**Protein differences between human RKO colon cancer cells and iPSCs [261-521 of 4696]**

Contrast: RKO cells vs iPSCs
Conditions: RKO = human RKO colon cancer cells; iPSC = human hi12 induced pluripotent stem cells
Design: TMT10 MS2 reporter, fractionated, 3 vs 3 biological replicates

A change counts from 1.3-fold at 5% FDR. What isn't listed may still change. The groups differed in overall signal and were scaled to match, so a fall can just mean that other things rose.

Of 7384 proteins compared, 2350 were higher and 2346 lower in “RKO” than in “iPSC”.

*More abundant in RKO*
CRAT — 5.6x, 3/3 agree
SPAG1 — 5.5x, 3/3 agree
BEND5 — 5.5x, 3/3 agree
JUNB — 5.5x, 3/3 agree
EHBP1L1 — 5.5x, 3/3 agree
LTBR — 5.5x, 3/3 agree
AHNAK — 5.5x, 3/3 agree
PLEK2 — 5.5x, 3/3 agree
C1D — 5.5x, 3/3 agree
RGS10 — 5.5x, 3/3 agree
OAS3 — 5.4x, 3/3 agree
LGALS8 — 5.4x, 3/3 agree
VAMP7 — 5.4x, 3/3 agree
TNFRSF10A — 5.4x, 3/3 agree
CD99 — 5.3x, 3/3 agree
AIFM2 — 5.3x, 3/3 agree
RFK — 5.2x, 3/3 agree
TMT1B — 5.2x, 3/3 agree
TYW3 — 5.2x, 3/3 agree
HSPA4L — 5.2x, 3/3 agree
SFN — 5.2x, 3/3 agree
TBCEL — 5.2x, 3/3 agree
CORO2B — 5.2x, 3/3 agree
CAPRIN2 — 5.2x, 3/3 agree
LAMTOR5 — 5.2x, 3/3 agree
NOL3 — 5.2x, 3/3 agree
SIAE — 5.1x, 3/3 agree
SEC11C — 5.1x, 3/3 agree
UFM1 — 5.1x, 3/3 agree
ASAP1 — 5.1x, 3/3 agree
SMAP2 — 5.1x, 3/3 agree
PIK3AP1 — 5x, 3/3 agree
TMEM38B — 5x, 3/3 agree
THEM6 — 5x, 3/3 agree
RIPK2 — 5x, 3/3 agree
ABHD14B — 5x, 3/3 agree
MAST4 — 5x, 3/3 agree
ELF1 — 5x, 3/3 agree
CHCHD4 — 4.9x, 3/3 agree
ATL3 — 4.9x, 3/3 agree
FERMT1 — 4.9x, 3/3 agree
HSBP1 — 4.9x, 3/3 agree
ZNF616 — 4.9x, 3/3 agree
DNAJC12 — 4.9x, 3/3 agree
EGLN1 — 4.9x, 3/3 agree
SEC14L2 — 4.9x, 3/3 agree
CASP8 — 4.8x, 3/3 agree
ASB6 — 4.8x, 3/3 agree
MICAL2 — 4.8x, 3/3 agree
CIBAR1 — 4.8x, 3/3 agree
HMGN1 — 4.8x, 3/3 agree
RPS6KB1 — 4.7x, 3/3 agree
RUNX1 — 4.7x, 3/3 agree
PDE8A — 4.7x, 3/3 agree
NACA — 4.7x, 3/3 agree
MACROH2A1 — 4.6x, 3/3 agree
BOLA3 — 4.6x, 3/3 agree
LNPEP — 4.6x, 3/3 agree
ANTXR2 — 4.6x, 3/3 agree
C2CD2L — 4.6x, 3/3 agree
DECR1 — 4.6x, 3/3 agree
PHC3 — 4.6x, 3/3 agree
EFHD2 — 4.6x, 3/3 agree
CASP4 — 4.6x, 3/3 agree
KLC3 — 4.6x, 3/3 agree
SAT2 — 4.6x, 3/3 agree
AK1 — 4.5x, 3/3 agree
TGFB1 — 4.5x, 3/3 agree
PURA — 4.5x, 3/3 agree
MT1M — 4.5x, 3/3 agree
FSD1L — 4.5x, 3/3 agree
S100A13 — 4.5x, 3/3 agree
CRACR2A — 4.5x, 3/3 agree
PUDP — 4.4x, 3/3 agree
PPP3R1 — 4.4x, 3/3 agree
USP20 — 4.4x, 3/3 agree
PIGS — 4.4x, 3/3 agree
TERF2IP — 4.4x, 3/3 agree
ALDH5A1 — 4.4x, 3/3 agree
ATOX1 — 4.4x, 3/3 agree
CGAS — 4.4x, 3/3 agree
NEDD4 — 4.3x, 3/3 agree
ACSL1 — 4.3x, 3/3 agree
FBXO31 — 4.3x, 3/3 agree
RABGGTB — 4.3x, 3/3 agree
NCR3LG1 — 4.3x, 3/3 agree
SCRN3 — 4.3x, 3/3 agree
RAB3IP — 4.3x, 3/3 agree
ERCC3 — 4.3x, 3/3 agree
PPP1R18 — 4.3x, 3/3 agree
LIG4 — 4.2x, 3/3 agree
FAM162A — 4.2x, 3/3 agree
GSTO1 — 4.2x, 3/3 agree
ANKRD13A — 4.2x, 3/3 agree
SYNJ1 — 4.2x, 3/3 agree
LYSMD2 — 4.2x, 3/3 agree
CDK17 — 4.2x, 3/3 agree
TXNRD2 — 4.2x, 3/3 agree
VMA21 — 4.2x, 3/3 agree
STARD3 — 4.2x, 3/3 agree
MACIR — 4.1x, 3/3 agree
FAM91A1 — 4.1x, 3/3 agree
BDH1 — 4.1x, 3/3 agree
FAM83H — 4.1x, 3/3 agree
SLC27A4 — 4.1x, 3/3 agree
TNFRSF12A — 4.1x, 3/3 agree
SMOC1 — 4.1x, 3/3 agree
CBFB — 4.1x, 3/3 agree
SDSL — 4.1x, 3/3 agree
ATAD2 — 4.1x, 3/3 agree
ERAP2 — 4.1x, 3/3 agree
POP1 — 4.1x, 3/3 agree
ASXL1 — 4.1x, 3/3 agree
MAPK12 — 4x, 3/3 agree
GCAT — 4x, 3/3 agree
MIEN1 — 4x, 3/3 agree
AHSA1 — 4x, 3/3 agree
MBNL2 — 4x, 3/3 agree
PSME1 — 4x, 3/3 agree
UBE2A — 4x, 3/3 agree
CASP2 — 4x, 3/3 agree
PPP1R9B — 4x, 3/3 agree
TMEM70 — 4x, 3/3 agree
SFXN3 — 3.9x, 3/3 agree
GDPD1 — 3.9x, 3/3 agree
CPNE3 — 3.9x, 3/3 agree
CLEC11A — 3.9x, 3/3 agree
SSR1 — 3.9x, 3/3 agree
HSPA1B/HSPA1A — 3.9x, 3/3 agree
CYB5R1 — 3.9x, 3/3 agree
ELL2 — 3.9x, 3/3 agree

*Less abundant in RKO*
PLOD2 — 15x, 3/3 agree
FSTL1 — 15x, 3/3 agree
LIN28B — 15x, 3/3 agree
VIM — 15x, 3/3 agree
GJA1 — 15x, 3/3 agree
H1-1 — 15x, 3/3 agree
PLEKHG4B — 15x, 3/3 agree
VANGL2 — 15x, 3/3 agree
MLH1 — 15x, 3/3 agree
PLXDC2 — 15x, 3/3 agree
DPYSL3 — 15x, 3/3 agree
PYGM — 15x, 3/3 agree
HDHD2 — 14x, 3/3 agree
PCYT1B — 14x, 3/3 agree
SLC7A3 — 14x, 3/3 agree
GNAO1 — 14x, 3/3 agree
CDH3 — 14x, 3/3 agree
TTC9 — 14x, 3/3 agree
SDF2 — 14x, 3/3 agree
GYG2 — 14x, 3/3 agree
CYP2S1 — 14x, 3/3 agree
APOE — 14x, 3/3 agree
CTSV — 13x, 3/3 agree
NDRG2 — 13x, 3/3 agree
FADS1 — 13x, 3/3 agree
MOCS1 — 13x, 3/3 agree
PYCARD — 13x, 3/3 agree
LAMB2 — 13x, 3/3 agree
LAMA1 — 13x, 3/3 agree
NOTCH3 — 13x, 3/3 agree
PODXL — 13x, 3/3 agree
ESRP1 — 13x, 3/3 agree
TEX30 — 13x, 3/3 agree
DCAF12L1/DCAF12L2 — 13x, 3/3 agree
NES — 13x, 3/3 agree
GLI3 — 13x, 3/3 agree
RBP1 — 13x, 3/3 agree
FERMT2 — 13x, 3/3 agree
KIF5C — 13x, 3/3 agree
ORM2/ORM1 — 13x, 3/3 agree
NID1 — 12x, 3/3 agree
KDF1 — 12x, 3/3 agree
LRIF1 — 12x, 3/3 agree
SEMA6A — 12x, 3/3 agree
SNX18 — 12x, 3/3 agree
QPRT — 12x, 3/3 agree
MAGED4 — 12x, 3/3 agree
SIK3 — 12x, 3/3 agree
VWA5A — 12x, 3/3 agree
MTCH1 — 12x, 3/3 agree
RBPMS — 12x, 3/3 agree
TRIM22 — 12x, 3/3 agree
GAMT — 12x, 3/3 agree
CARMIL2 — 12x, 3/3 agree
ZNF33B/ZNF33A — 11x, 3/3 agree
PTPN13 — 11x, 3/3 agree
PHLDB2 — 11x, 3/3 agree
PDLIM1 — 11x, 3/3 agree
CNN1 — 11x, 3/3 agree
RBM47 — 11x, 3/3 agree
KLC1 — 11x, 3/3 agree
JARID2 — 11x, 3/3 agree
SOX13 — 11x, 3/3 agree
CRIPTO3/CRIPTO — 11x, 3/3 agree
NLRP2 — 11x, 3/3 agree
FHL1 — 11x, 3/3 agree
PTPN6 — 11x, 3/3 agree
HMGCS1 — 10x, 3/3 agree
ARID3B — 10x, 3/3 agree
LMCD1 — 10x, 3/3 agree
NNT — 10x, 3/3 agree
FREM2 — 10x, 3/3 agree
A1BG — 10x, 3/3 agree
DNAJB5 — 10x, 3/3 agree
VRTN — 10x, 3/3 agree
FDFT1 — 10x, 3/3 agree
CCNYL1 — 10x, 3/3 agree
PRKAR2B — 10x, 3/3 agree
MPDZ — 10x, 3/3 agree
FZD7 — 10x, 3/3 agree
STK33 — 9.9x, 3/3 agree
SUPT3H — 9.9x, 2/2 agree
GAP43 — 9.9x, 3/3 agree
SELENBP1 — 9.9x, 3/3 agree
TSPYL5 — 9.9x, 3/3 agree
NEFM — 9.9x, 3/3 agree
LMO4 — 9.9x, 3/3 agree
BCL9L — 9.8x, 3/3 agree
GGT1/GGT3P/GGT2P — 9.8x, 3/3 agree
ARHGAP4 — 9.8x, 3/3 agree
ZIC2 — 9.7x, 3/3 agree
PHYHIPL/PHYHIP — 9.7x, 3/3 agree
GLIPR2 — 9.7x, 3/3 agree
WNK3 — 9.6x, 3/3 agree
SERPINE2 — 9.6x, 3/3 agree
RAB17 — 9.6x, 3/3 agree
VAT1L — 9.5x, 3/3 agree
SHROOM2 — 9.5x, 3/3 agree
AK5 — 9.5x, 3/3 agree
LIMD2 — 9.4x, 3/3 agree
MFGE8 — 9.4x, 3/3 agree
ANK3 — 9.3x, 3/3 agree
FBLIM1 — 9.3x, 3/3 agree
NIBAN1 — 9.3x, 3/3 agree
AMPH — 9.3x, 3/3 agree
ARID1A — 9.3x, 3/3 agree
AKAP7 — 9.1x, 3/3 agree
CARD11 — 9.1x, 3/3 agree
L1RE1 — 9x, 3/3 agree
KMT2D — 9x, 3/3 agree
GNB4 — 8.9x, 3/3 agree
HSPB8 — 8.9x, 3/3 agree
PLD3 — 8.9x, 3/3 agree
AS3MT — 8.9x, 3/3 agree
TRIM2 — 8.9x, 3/3 agree
THY1 — 8.8x, 3/3 agree
EPB41L3 — 8.7x, 3/3 agree
RAB31 — 8.7x, 3/3 agree
LIN7A — 8.7x, 2/2 agree
AP1G2 — 8.6x, 3/3 agree
SH3PXD2B — 8.5x, 3/3 agree
IGFBP2 — 8.5x, 3/3 agree
RAB34 — 8.5x, 3/3 agree
EPHA1 — 8.4x, 3/3 agree
JAM3 — 8.3x, 3/3 agree
SEMA4B — 8.3x, 3/3 agree
NOVA1 — 8.3x, 3/3 agree
MAP2K6 — 8.3x, 3/3 agree
GLDC — 8.3x, 3/3 agree
CDH1 — 8.2x, 3/3 agree